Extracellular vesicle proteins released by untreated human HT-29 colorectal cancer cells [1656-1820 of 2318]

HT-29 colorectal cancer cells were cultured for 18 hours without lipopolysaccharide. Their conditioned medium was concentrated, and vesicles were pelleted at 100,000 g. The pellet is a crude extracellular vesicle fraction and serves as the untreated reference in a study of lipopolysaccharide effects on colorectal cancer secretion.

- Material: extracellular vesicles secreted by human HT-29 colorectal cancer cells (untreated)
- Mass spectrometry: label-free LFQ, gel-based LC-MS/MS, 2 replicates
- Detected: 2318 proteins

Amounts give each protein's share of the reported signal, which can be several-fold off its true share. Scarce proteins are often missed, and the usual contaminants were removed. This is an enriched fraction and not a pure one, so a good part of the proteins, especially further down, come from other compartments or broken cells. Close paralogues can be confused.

Serine/threonine-protein phosphatase 2A 56 kDa regulatory subunit delta isoform (PPP2R5D): 21 ppm, annotated in: cytoplasm and nucleus; V-set and immunoglobulin domain-containing protein 2 (VSIG2): 21 ppm, found in 1 of 2, annotated in: membrane; Perilipin-3 (PLIN3): 21 ppm, annotated in: lipid droplet and endosome membrane; Leucine-rich PPR motif-containing protein, mitochondrial (LRPPRC): 21 ppm, found in 1 of 2, annotated in: mitochondrion and nucleus; Membrane-associated progesterone receptor component 2 (PGRMC2): 21 ppm, annotated in: membrane and nucleus; SWI/SNF-related matrix-associated actin-dependent regulator of chromatin subfamily A member 5 (SMARCA5): 21 ppm, found in 1 of 2, annotated in: nucleus and chromosome; Lck-interacting transmembrane adapter 1 (LIME1): 21 ppm, annotated in: cell membrane; Protein APCDD1 (APCDD1): 21 ppm, found in 1 of 2, annotated in: cell membrane; Acireductone dioxygenase (ADI1): 21 ppm, found in 1 of 2, annotated in: cytoplasm and nucleus.
Transmembrane protease serine 4 (TMPRSS4): 21 ppm, annotated in: cell membrane and secreted; NADPH--cytochrome P450 reductase (POR): 21 ppm, annotated in: endoplasmic reticulum; Adenosine 3'-phospho 5'-phosphosulfate transporter 1 (SLC35B2): 21 ppm, annotated in: Golgi; Vesicle-associated membrane protein-associated protein B/C (VAPB): 21 ppm, found in 1 of 2, annotated in: endoplasmic reticulum; Alpha-parvin (PARVA): 21 ppm, found in 1 of 2, annotated in: cell junction and focal adhesion; Poly(U)-binding-splicing factor PUF60 (PUF60): 21 ppm, annotated in: nucleus; AP-3 complex subunit beta-1 (AP3B1): 21 ppm, annotated in: cytoplasmic vesicle and clathrin-coated vesicle membrane; Epithelial splicing regulatory protein 1 (ESRP1): 21 ppm, annotated in: nucleus; Semaphorin-3A (SEMA3A): 21 ppm, found in 1 of 2, annotated in: secreted.
Sulfotransferase 2B1 (SULT2B1): 21 ppm, annotated in: cytoplasm and cytosol; Plexin-B1 (PLXNB1): 20 ppm, annotated in: cell membrane and secreted; GMP reductase 2 (GMPR2): 20 ppm, found in 1 of 2; Protein S100-A8 (S100A8): 20 ppm, found in 1 of 2, annotated in: secreted and cytoplasm; Rabankyrin-5 (ANKFY1): 20 ppm, annotated in: cytoplasm and endosome membrane; Deoxyribonuclease-1-like 1 (DNASE1L1): 20 ppm, found in 1 of 2, annotated in: endoplasmic reticulum; Phospholipase A-2-activating protein (PLAA): 20 ppm, annotated in: nucleus and cytoplasm; E3 ubiquitin-protein ligase NEDD4-like (NEDD4L): 20 ppm, annotated in: cytoplasm and Golgi; DEP domain-containing protein 7 (DEPDC7): 20 ppm, found in 1 of 2.
Phosphomevalonate kinase (PMVK): 20 ppm, annotated in: cytoplasm and cytosol; Sedoheptulokinase (SHPK): 20 ppm, annotated in: cytoplasm; RNA transcription, translation and transport factor protein (RTRAF): 20 ppm, annotated in: nucleus and cytoplasm; Aminoacyl tRNA synthase complex-interacting multifunctional protein 2 (AIMP2): 20 ppm, found in 1 of 2, annotated in: cytoplasm and cytosol; Glycogen synthase kinase-3 beta (GSK3B): 20 ppm, annotated in: cytoplasm and nucleus; Protein phosphatase 1G (PPM1G): 20 ppm, found in 1 of 2, annotated in: cytoplasm and membrane; Protein PBDC1 (PBDC1): 20 ppm; Serrate RNA effector molecule homolog (SRRT): 20 ppm, found in 1 of 2, annotated in: nucleus and nucleoplasm; Rho GTPase-activating protein 12 (ARHGAP12): 20 ppm.
Peptidyl-prolyl cis-trans isomerase D (PPID): 20 ppm, found in 1 of 2, annotated in: cytoplasm and nucleus; Beta-1,4-galactosyltransferase 4 (B4GALT4): 19 ppm, found in 1 of 2, annotated in: Golgi and secreted; Glutathione hydrolase 1 proenzyme (GGT1/GGT3P/GGT2P/…): 19 ppm, found in 1 of 2, annotated in: cell membrane; Lysophospholipase-like protein 1 (LYPLAL1): 19 ppm, found in 1 of 2, annotated in: cytoplasm and cytosol; Phosphatidylinositol 4-phosphate 3-kinase C2 domain-containing subunit alpha (PIK3C2A): 19 ppm, annotated in: cell membrane and cytoplasmic vesicle; Protein kinase C and casein kinase substrate in neurons protein 3 (PACSIN3): 19 ppm, found in 1 of 2, annotated in: cytoplasm and cell membrane; Protocadherin alpha-C2 (PCDHAC2): 19 ppm, annotated in: cell membrane; Dihydrofolate reductase (DHFR/DHFR2): 19 ppm, found in 1 of 2, annotated in: mitochondrion and cytoplasm; Zyxin (ZYX): 19 ppm, annotated in: cytoplasm and cytoskeleton.
Exportin-T (XPOT): 19 ppm, annotated in: nucleus and cytoplasm; Very-long-chain 3-oxoacyl-CoA reductase (HSD17B12): 19 ppm, found in 1 of 2, annotated in: endoplasmic reticulum; ATPase GET3 (GET3): 19 ppm, annotated in: cytoplasm and endoplasmic reticulum; Cell adhesion molecule 1 (CADM1): 19 ppm, found in 1 of 2, annotated in: cell membrane and synapse; Fibroblast growth factor receptor 4 (FGFR4): 19 ppm, found in 1 of 2, annotated in: cell membrane and endosome; Disco-interacting protein 2 homolog A (DIP2A): 19 ppm, annotated in: cell membrane and mitochondrion; Exocyst complex component 4 (EXOC4): 19 ppm, annotated in: midbody and midbody ring; Presenilin-1 (PSEN1): 19 ppm, annotated in: endoplasmic reticulum and Golgi; Core-binding factor subunit beta (CBFB): 19 ppm, found in 1 of 2, annotated in: nucleus.
Double-stranded RNA-binding protein Staufen homolog 1 (STAU1): 19 ppm, annotated in: cytoplasm and rough endoplasmic reticulum; Focal adhesion kinase 1 (PTK2): 18 ppm, annotated in: cell junction and focal adhesion; Matrix metalloproteinase-15 (MMP15): 18 ppm, found in 1 of 2, annotated in: membrane; Cytidine deaminase (CDA): 18 ppm, found in 1 of 2; Semaphorin-3E (SEMA3E): 18 ppm, found in 1 of 2, annotated in: secreted; E3 ubiquitin-protein ligase RNF149 (RNF149): 18 ppm, found in 1 of 2, annotated in: membrane; Phosphatidylinositol 4-kinase type 2-alpha (PI4K2A): 18 ppm, annotated in: Golgi and membrane raft; Alpha-1,3-mannosyl-glycoprotein 4-beta-N-acetylglucosaminyltransferase B (MGAT4B): 18 ppm, annotated in: Golgi; Alpha-N-acetylglucosaminidase (NAGLU): 18 ppm, found in 1 of 2, annotated in: lysosome.
Clathrin interactor 1 (CLINT1): 18 ppm, found in 1 of 2, annotated in: cytoplasm and perinuclear region; ADP-ribosylation factor-like protein 3 (ARL3): 18 ppm, found in 1 of 2, annotated in: Golgi and cytoplasm; CCR4-NOT transcription complex subunit 1 (CNOT1): 18 ppm, annotated in: cytoplasm and p-body; Epidermal growth factor receptor kinase substrate 8-like protein 3 (EPS8L3): 18 ppm, annotated in: cytoplasm; DNA polymerase delta catalytic subunit (POLD1): 18 ppm, annotated in: nucleus; Protein transport protein Sec61 subunit alpha isoform 1 (SEC61A1/SEC61A2): 18 ppm, found in 1 of 2, annotated in: endoplasmic reticulum; Peptidyl-prolyl cis-trans isomerase NIMA-interacting 1 (PIN1/PIN1P1): 18 ppm, found in 1 of 2, annotated in: nucleus and cytoplasm; CCR4-NOT transcription complex subunit 9 (CNOT9): 18 ppm, annotated in: nucleus and cytoplasm; Dedicator of cytokinesis protein 7 (DOCK7): 18 ppm, annotated in: cell projection and axon.
Ras-related protein Rab-43 (RAB43): 18 ppm, annotated in: cytoplasmic vesicle and phagosome; MAP kinase-activated protein kinase 3 (MAPKAPK3): 18 ppm, found in 1 of 2, annotated in: nucleus and cytoplasm; Nicotinamide N-methyltransferase (NNMT): 18 ppm, found in 1 of 2, annotated in: cytoplasm; Insulin receptor (INSR): 18 ppm, annotated in: cell membrane and late endosome; Insulin-like growth factor 2 mRNA-binding protein 3 (IGF2BP3): 18 ppm, annotated in: nucleus and cytoplasm; V-type proton ATPase subunit C 1 (ATP6V1C1): 18 ppm, found in 1 of 2, annotated in: cytoplasmic vesicle and secretory vesicle; Ras-related protein Rab-4A (RAB4A): 18 ppm, annotated in: membrane and cytoplasm; Adhesion G-protein coupled receptor G6 (ADGRG6): 17 ppm, annotated in: cell membrane; Nucleoporin Nup37 (NUP37): 17 ppm, found in 1 of 2, annotated in: chromosome and centromere.
Small glutamine-rich tetratricopeptide repeat-containing protein alpha (SGTA): 17 ppm, annotated in: cytoplasm and nucleus; Proteasome assembly chaperone 1 (PSMG1): 17 ppm, annotated in: cytoplasm and endoplasmic reticulum; START domain-containing protein 10 (STARD10): 17 ppm, found in 1 of 2, annotated in: cell projection and cilium; SERPINE1 mRNA-binding protein 1 (SERBP1): 17 ppm, found in 1 of 2, annotated in: cytoplasm and nucleus; Superkiller complex protein 3 (SKIC3): 17 ppm, annotated in: cytoplasm and nucleus; Protein kinase C iota type (PRKCI): 17 ppm, annotated in: cytoplasm and membrane; Transcription factor p65 (RELA): 17 ppm, annotated in: nucleus and cytoplasm; Early endosome antigen 1 (EEA1): 17 ppm, annotated in: cytoplasm and early endosome membrane; Protein transport protein Sec24A (SEC24A): 17 ppm, annotated in: cytoplasmic vesicle and copii-coated vesicle membrane.
Lanosterol synthase (LSS): 17 ppm, annotated in: endoplasmic reticulum; Exosome complex component MTR3 (EXOSC6): 17 ppm, found in 1 of 2, annotated in: cytoplasm and nucleus; DCN1-like protein 3 (DCUN1D3): 17 ppm, found in 1 of 2, annotated in: cell membrane and cytoplasm; Ubiquitin carboxyl-terminal hydrolase 39 (USP39): 17 ppm, found in 1 of 2, annotated in: nucleus; Aurora kinase B (AURKB/AURKC): 17 ppm, found in 1 of 2, annotated in: nucleus and chromosome; Kynurenine--oxoglutarate transaminase 3 (KYAT3): 17 ppm; Nephronectin (NPNT): 17 ppm, found in 1 of 2, annotated in: secreted and extracellular space; Type 1 phosphatidylinositol 4,5-bisphosphate 4-phosphatase (PIP4P1/PIP4P2): 17 ppm, found in 1 of 2, annotated in: late endosome membrane and lysosome; Protein regulator of cytokinesis 1 (PRC1): 17 ppm, found in 1 of 2, annotated in: nucleus and cytoplasm.
NADH-cytochrome b5 reductase 3 (CYB5R3): 17 ppm, found in 1 of 2, annotated in: endoplasmic reticulum and mitochondrion; Platelet-derived growth factor subunit B (PDGFB): 17 ppm, found in 1 of 2, annotated in: secreted; Sorting nexin-1 (SNX1): 17 ppm, annotated in: endosome membrane and Golgi; Histone deacetylase 1 (HDAC1): 17 ppm, found in 1 of 2, annotated in: nucleus; CUGBP Elav-like family member 1 (CELF1/CELF2): 17 ppm, found in 1 of 2, annotated in: nucleus and cytoplasm; Eukaryotic translation initiation factor 3 subunit J (EIF3J): 17 ppm, found in 1 of 2, annotated in: cytoplasm; Acidic fibroblast growth factor intracellular-binding protein (FIBP): 16 ppm, found in 1 of 2, annotated in: nucleus and endomembrane system; Cytosolic purine 5'-nucleotidase (NT5C2): 16 ppm, found in 1 of 2, annotated in: cytoplasm and cytosol; CXXC motif containing zinc binding protein (CZIB): 16 ppm, found in 1 of 2.
Apoptosis-associated speck-like protein containing a CARD (PYCARD): 16 ppm, found in 1 of 2, annotated in: cytoplasm and inflammasome; Mesencephalic astrocyte-derived neurotrophic factor (MANF): 16 ppm, found in 1 of 2, annotated in: secreted and endoplasmic reticulum; Lymphocyte function-associated antigen 3 (CD58): 16 ppm, found in 1 of 2, annotated in: cell membrane; Small ubiquitin-related modifier 1 (SUMO1): 16 ppm, found in 1 of 2, annotated in: nucleus and cytoplasm; Tissue factor pathway inhibitor (TFPI): 16 ppm, found in 1 of 2, annotated in: secreted and microsome membrane; Cytoskeleton-associated protein 5 (CKAP5): 16 ppm, annotated in: cytoplasm and cytoskeleton; Rho guanine nucleotide exchange factor 7 (ARHGEF7/ARHGEF6): 16 ppm, annotated in: cell junction and focal adhesion; Dynein light chain Tctex-type 1 (DYNLT1): 16 ppm, found in 1 of 2, annotated in: Golgi and cytoplasm; PDZ domain-containing protein 11 (PDZD11): 16 ppm, annotated in: secreted and cytoplasm.
3-ketoacyl-CoA thiolase, mitochondrial (ACAA2): 16 ppm, found in 1 of 2, annotated in: mitochondrion; SRSF protein kinase 1 (SRPK1): 16 ppm, found in 1 of 2, annotated in: cytoplasm and nucleus; Membrane-bound transcription factor site-1 protease (MBTPS1): 16 ppm, annotated in: endoplasmic reticulum and Golgi; Cullin-5 (CUL5): 16 ppm, found in 1 of 2, annotated in: nucleus; Clathrin light chain B (CLTB): 16 ppm, found in 1 of 2, annotated in: cytoplasmic vesicle membrane and membrane; CMP-N-acetylneuraminate-beta-galactosamide-alpha-2,3-sialyltransferase 4 (ST3GAL4): 16 ppm, found in 1 of 2, annotated in: Golgi and secreted; CKLF-like MARVEL transmembrane domain-containing protein 4 (CMTM4): 16 ppm, found in 1 of 2, annotated in: membrane; Replication factor C subunit 2 (RFC2): 16 ppm, found in 1 of 2, annotated in: nucleus; Beta-arrestin-1 (ARRB1): 16 ppm, found in 1 of 2, annotated in: cytoplasm and nucleus.
Thioredoxin-related transmembrane protein 1 (TMX1): 16 ppm, found in 1 of 2, annotated in: endoplasmic reticulum and mitochondrion; 182 kDa tankyrase-1-binding protein (TNKS1BP1): 16 ppm, annotated in: nucleus and cytoplasm; Histamine N-methyltransferase (HNMT): 16 ppm, found in 1 of 2, annotated in: cytoplasm; Laminin subunit beta-3 (LAMB3): 16 ppm, annotated in: secreted and extracellular space; LanC-like protein 2 (LANCL2): 16 ppm, found in 1 of 2, annotated in: nucleus and cytoplasm; Condensin complex subunit 1 (NCAPD2/FKBP4): 16 ppm, found in 1 of 2, annotated in: nucleus and cytoplasm; Zinc transporter ZIP6 (SLC39A6): 16 ppm, found in 1 of 2, annotated in: cell membrane and cell projection; Protein FAM98A (FAM98A): 16 ppm; BAG family molecular chaperone regulator 5 (BAG5): 16 ppm.
ADP-ribosylation factor-like protein 6-interacting protein 1 (ARL6IP1): 16 ppm, found in 1 of 2, annotated in: endomembrane system and endoplasmic reticulum; Ladinin-1 (LAD1): 16 ppm, annotated in: secreted and extracellular space; Twinfilin-2 (TWF2): 16 ppm, found in 1 of 2, annotated in: cytoplasm and cytoskeleton; Importin subunit alpha-4 (KPNA3): 16 ppm, found in 1 of 2, annotated in: cytoplasm and nucleus; DDB1- and CUL4-associated factor 7 (DCAF7): 16 ppm, found in 1 of 2, annotated in: cytoplasm and nucleus; Serine/arginine-rich splicing factor 10 (SRSF10/SRSF12): 15 ppm, found in 1 of 2, annotated in: nucleus and cytoplasm; Transmembrane protein 106B (TMEM106B): 15 ppm, annotated in: late endosome membrane and lysosome; Cyclin-Y (CCNY): 15 ppm, annotated in: cell membrane and nucleus; 5'-nucleotidase domain-containing protein 1 (NT5DC1): 15 ppm, found in 1 of 2.
Acetyl-coenzyme A synthetase, cytoplasmic (ACSS2): 15 ppm, found in 1 of 2, annotated in: cytoplasm and cytosol; Rho-associated protein kinase 1 (ROCK1): 15 ppm, found in 1 of 2, annotated in: cytoplasm and cytoskeleton; H/ACA ribonucleoprotein complex subunit 3 (NOP10): 15 ppm, found in 1 of 2, annotated in: nucleus and nucleolus; Transmembrane protein 132A (TMEM132A): 15 ppm, annotated in: Golgi and endoplasmic reticulum; Nardilysin (NRDC): 15 ppm, annotated in: mitochondrion and cell projection; STE20-like serine/threonine-protein kinase (SLK): 15 ppm, found in 1 of 2, annotated in: cytoplasm; Integrin alpha-5 (ITGA5): 15 ppm, found in 1 of 2, annotated in: cell membrane and cell junction; SH3 domain-containing kinase-binding protein 1 (SH3KBP1): 15 ppm, found in 1 of 2, annotated in: cytoplasm and cytoskeleton; Splicing factor 3B subunit 2 (SF3B2): 15 ppm, found in 1 of 2, annotated in: nucleus.
Fibroblast growth factor-binding protein 1 (FGFBP1): 15 ppm, found in 1 of 2, annotated in: secreted and extracellular space; COP9 signalosome complex subunit 8 (COPS8): 15 ppm, found in 1 of 2, annotated in: cytoplasm and nucleus; Alpha-1-antichymotrypsin (SERPINA3): 15 ppm, found in 1 of 2, annotated in: secreted; Beta-1,4-galactosyltransferase 1 (B4GALT1): 15 ppm, found in 1 of 2, annotated in: Golgi and cell membrane; Dynamin-1-like protein (DNM1L): 15 ppm, annotated in: cytoplasm and cytosol; Neurofilament medium polypeptide (NEFM/INA): 15 ppm, found in 1 of 2, annotated in: cytoplasm and cytoskeleton; RNA-binding protein 25 (RBM25): 15 ppm, found in 1 of 2, annotated in: nucleus and cytoplasm; Sister chromatid cohesion protein PDS5 homolog B (PDS5B): 15 ppm, found in 1 of 2, annotated in: nucleus; Copine-2 (CPNE2/CPNE5/CPNE4/…): 15 ppm, found in 1 of 2, annotated in: cytoplasm and nucleus.
Beta-1,4-glucuronyltransferase 1 (B4GAT1): 15 ppm, found in 1 of 2, annotated in: Golgi; Tensin-4 (TNS4): 15 ppm, found in 1 of 2, annotated in: cell junction and focal adhesion; Ferritin light chain (FTL): 15 ppm, found in 1 of 2, annotated in: cytoplasmic vesicle and autophagosome.